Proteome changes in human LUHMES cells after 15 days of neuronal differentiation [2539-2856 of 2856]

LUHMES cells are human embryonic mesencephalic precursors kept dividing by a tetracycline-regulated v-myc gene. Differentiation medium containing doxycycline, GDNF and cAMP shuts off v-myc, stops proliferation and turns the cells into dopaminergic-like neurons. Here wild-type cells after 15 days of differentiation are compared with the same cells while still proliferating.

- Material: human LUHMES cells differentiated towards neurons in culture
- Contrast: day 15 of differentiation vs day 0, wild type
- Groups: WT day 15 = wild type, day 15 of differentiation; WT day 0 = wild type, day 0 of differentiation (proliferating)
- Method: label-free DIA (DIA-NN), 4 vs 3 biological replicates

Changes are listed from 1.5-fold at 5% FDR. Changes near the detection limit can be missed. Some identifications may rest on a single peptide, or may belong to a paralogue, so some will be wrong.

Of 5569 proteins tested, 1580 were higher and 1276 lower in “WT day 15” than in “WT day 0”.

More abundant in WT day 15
- POGZ [1.7x]
- PIGG [1.7x]
- LDB1 [1.7x]
- DNM2 [1.7x]
- IGF2R [1.7x]
- SCRN3 [1.7x]
- PACC1 [1.7x]
- ACAA2 [1.7x]
- HIP1 [1.7x]
- TSG101 [1.7x]
- UFD1 [1.7x]
- RPTOR [1.7x]
- MDP1 [1.7x]
- YKT6 [1.7x]
- PPP2R2D [1.7x]
- ARFGEF2 [1.7x]
- TPM4 [1.7x]
- STRN3 [1.7x]
- DCP1A [1.7x]
- RAB18 [1.7x]
- KATNAL2 [1.7x]
- ARPC5L [1.7x]
- HSD17B12 [1.7x]
- IGF2BP3 [1.7x]
- WDFY1 [1.7x]
- DDHD2 [1.7x]
- DHCR24 [1.7x]
- HELZ [1.7x]
- GPD1L [1.7x]
- NNT [1.7x]
- GPR89A/GPR89B [1.7x]
- SOS1 [1.7x]
- CAP1 [1.7x]
- ATP6AP2 [1.7x]
- ZZEF1 [1.7x]
- ARF6 [1.7x]
- CHP1 [1.7x]
- TBCC [1.7x]
- PLCB3 [1.7x]
- ETHE1 [1.7x]
- WASHC4 [1.7x]
- RAP1B [1.7x]
- OXSR1 [1.7x]
- NSDHL [1.7x]
- MYO1C [1.7x]
- PITHD1 [1.7x]
- GATD3 [1.7x]
- CUL7 [1.7x]
- HSD17B11 [1.7x]
- CBX1 [1.7x]
- SPTBN2 [1.7x]
- AP1B1 [1.7x]
- PIGK [1.7x]
- ERGIC1 [1.7x]
- DCUN1D1 [1.7x]
- NDEL1 [1.7x]
- MMGT1 [1.7x]
- MTMR6 [1.7x]
- AIP [1.7x]
- EPDR1 [1.7x]
- MTCH1 [1.7x]
- KIAA2013 [1.7x]
- FBXL18 [1.7x]
- VKORC1 [1.6x]
- GFUS [1.6x]
- PAFAH1B2 [1.6x]
- DCAKD [1.6x]
- RNF7 [1.6x]
- RAB5C [1.6x]
- CEP97 [1.6x]
- RAB3GAP1 [1.6x]
- MYO1B [1.6x]
- MAP4K5 [1.6x]
- RABGEF1 [1.6x]
- ENSA [1.6x]
- GNPAT [1.6x]
- SEC24A [1.6x]
- ARHGEF7 [1.6x]
- C11orf54 [1.6x]
- MAP4 [1.6x]
- NPLOC4 [1.6x]
- IPO9 [1.6x]
- HINT1 [1.6x]
- RAB7A [1.6x]
- LNPEP [1.6x]
- PSME2 [1.6x]
- UBR3 [1.6x]
- RBM12B [1.6x]
- MTX2 [1.6x]
- GPAT4 [1.6x]
- DNAJC13 [1.6x]
- LIN28B [1.6x]
- SYNGR1 [1.6x]
- MT-ND6 [1.6x]
- GLUD1 [1.6x]
- PIP4K2C [1.6x]
- RPS6KA3 [1.6x]
- LEMD2 [1.6x]
- NDUFV2 [1.6x]
- UBE3A [1.6x]
- ATXN3 [1.6x]
- GAPDH [1.6x]
- NKIRAS2 [1.6x]
- RAP1A [1.6x]
- BAG1 [1.6x]
- TM9SF3 [1.6x]
- OSBP [1.6x]
- RAB11B [1.6x]
- QDPR [1.6x]
- UBR4 [1.6x]
- C12orf57 [1.6x]
- CLTC [1.6x]
- FKBP2 [1.6x]
- SLC25A22 [1.6x]
- PDCL [1.6x]
- CHMP5 [1.6x]
- PHACTR4 [1.6x]
- ADAR [1.6x]
- AAMDC [1.6x]
- EFNB1 [1.6x]
- PPP2R1A [1.6x]
- YWHAE [1.6x]
- MORC2 [1.6x]
- ECHS1 [1.6x]
- AKR1A1 [1.6x]
- MIF [1.6x]
- HSD17B7 [1.6x]
- ATG5 [1.6x]
- MYH9 [1.6x]
- NPEPPS [1.6x]
- WDR1 [1.6x]
- ARL6IP1 [1.6x]
- RCOR1 [1.6x]
- ZYX [1.6x]
- NUDT2 [1.6x]
- LIN7C [1.6x]
- RAI14 [1.6x]
- CAB39 [1.6x]
- DHCR7 [1.6x]
- UBA6 [1.6x]
- PYGM [1.6x]
- RMC1 [1.6x]
- RDH11 [1.6x]
- GLOD4 [1.6x]
- RNF214 [1.5x]
- CDIPT [1.5x]
- RAB35 [1.5x]
- PTBP2 [1.5x]
- BAG5 [1.5x]
- SPRYD4 [1.5x]
- TMEM43 [1.5x]
- ARF4 [1.5x]
- TMEM205 [1.5x]
- NUTF2 [1.5x]
- RIC8A [1.5x]
- DNM1L [1.5x]
- ARID3A [1.5x]
- HTATSF1 [1.5x]
- AP1G1 [1.5x]
- WASL [1.5x]
- TRAFD1 [1.5x]
- SLC25A11 [1.5x]
- NDUFS1 [1.5x]
- VPS29 [1.5x]
- HADHB [1.5x]
- CLPTM1L [1.5x]
- CUL3 [1.5x]
- MIEN1 [1.5x]
- HADHA [1.5x]
- BLVRA [1.5x]
- ZNF638 [1.5x]
- NUCB1 [1.5x]
- PEBP1 [1.5x]
- SARS1 [1.5x]
- KIF5B [1.5x]
- TIGAR [1.5x]
- MTMR2 [1.5x]
- FDPS [1.5x]
- RMDN3 [1.5x]
- TAF15 [1.5x]
- MTPN [1.5x]

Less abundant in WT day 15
- BUB3 [1.6x]
- DIAPH1 [1.6x]
- MRPS17 [1.6x]
- NT5DC3 [1.6x]
- CAST [1.6x]
- SUPT4H1 [1.6x]
- INTS11 [1.6x]
- MRPL48 [1.6x]
- GYG1 [1.6x]
- HDHD5 [1.6x]
- SIX4 [1.6x]
- RPL19 [1.6x]
- SMC1A [1.6x]
- TNPO1 [1.6x]
- EEF1G [1.6x]
- FARSA [1.6x]
- STAT3 [1.6x]
- ABCF3 [1.6x]
- MTA2 [1.6x]
- CBX3 [1.6x]
- HSPA8 [1.6x]
- TRMT61B [1.6x]
- TCEA1 [1.6x]
- MELTF [1.6x]
- SNRPB2 [1.6x]
- FRYL [1.6x]
- TTC1 [1.6x]
- TPT1 [1.6x]
- PASK [1.6x]
- GFPT1 [1.6x]
- MAGOH/MAGOHB [1.6x]
- CHMP4A [1.6x]
- GSR [1.6x]
- USP39 [1.6x]
- QRICH1 [1.6x]
- PRMT1 [1.6x]
- PRPF3 [1.6x]
- MRPS35 [1.6x]
- SLC16A1 [1.6x]
- NUDT1 [1.6x]
- RPUSD2 [1.6x]
- SNX1 [1.6x]
- CLP1 [1.6x]
- TSSC4 [1.6x]
- RPL39/RPL39P5 [1.6x]
- VWA8 [1.6x]
- PHF8 [1.6x]
- PHB2 [1.6x]
- PDE12 [1.6x]
- NELFA [1.6x]
- SNRPD2 [1.6x]
- PDCD4 [1.6x]
- SNRNP200 [1.6x]
- HSPA4L [1.6x]
- HLA-C [1.6x]
- SNRPE [1.6x]
- ADI1 [1.6x]
- RANBP2 [1.6x]
- JMJD6 [1.6x]
- HSDL2 [1.6x]
- DDB1 [1.6x]
- NUP153 [1.6x]
- PTGES3 [1.6x]
- POP1 [1.6x]
- RAN [1.6x]
- EIF2B2 [1.6x]
- RUVBL1 [1.6x]
- CFDP1 [1.6x]
- BAZ1B [1.6x]
- SUGT1 [1.6x]
- FUBP3 [1.6x]
- GMDS [1.6x]
- EIF2AK2 [1.6x]
- UGDH [1.6x]
- NSD2 [1.6x]
- MRPL4 [1.6x]
- FRG1 [1.6x]
- THOP1 [1.6x]
- OAT [1.5x]
- CWF19L1 [1.5x]
- PSPH [1.5x]
- PGM2 [1.5x]
- SMAP [1.5x]
- ELP2 [1.5x]
- GABPA [1.5x]
- GRB10 [1.5x]
- RRP8 [1.5x]
- LARS1 [1.5x]
- HADH [1.5x]
- CBX2 [1.5x]
- MRPS12 [1.5x]
- DTYMK [1.5x]
- FKBP5 [1.5x]
- NUP54 [1.5x]
- ATL2 [1.5x]
- CPOX [1.5x]
- PMPCA [1.5x]
- SUPT6H [1.5x]
- IRF2BP1 [1.5x]
- SSR4 [1.5x]
- NAMPT [1.5x]
- CPNE3 [1.5x]
- RUVBL2 [1.5x]
- NUP133 [1.5x]
- MRPL43 [1.5x]
- UBR5 [1.5x]
- PPA1 [1.5x]
- MAIP1 [1.5x]
- ARAP1 [1.5x]
- MRPL44 [1.5x]
- OCIAD1 [1.5x]
- EFTUD2 [1.5x]
- NUP210 [1.5x]
- IDH3B [1.5x]
- FARSB [1.5x]
- PPIL4 [1.5x]
- TCEAL4 [1.5x]
- SAFB2 [1.5x]
- FARS2 [1.5x]
- LUC7L2 [1.5x]
- PUF60 [1.5x]
- TSFM [1.5x]
- CDC73 [1.5x]
- ZC3H14 [1.5x]
- NTPCR [1.5x]
- SMPD4 [1.5x]
- DPP9 [1.5x]
- NUP98 [1.5x]
- CYC1 [1.5x]
- SLC25A5 [1.5x]
- REPIN1 [1.5x]
- NUP155 [1.5x]
- MRPL9 [1.5x]
- PRPF4 [1.5x]
- OSGEP [1.5x]
- UBTF [1.5x]
- NOL9 [1.5x]